Canis lupus ACSS2 – Propionate--CoA ligase

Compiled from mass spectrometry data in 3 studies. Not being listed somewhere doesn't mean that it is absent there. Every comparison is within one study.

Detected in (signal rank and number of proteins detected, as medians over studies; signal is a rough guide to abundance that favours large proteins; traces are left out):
• mammary tumor — no. 770 of 2000 (1 study)
• endothelial colony-forming cells — no. 2100 of 7200 (1 study)

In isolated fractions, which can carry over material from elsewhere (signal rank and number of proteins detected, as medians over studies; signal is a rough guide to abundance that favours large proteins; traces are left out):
• dog uterine stromal cells, extracellular vesicles — no. 420 of 2200 (1 study)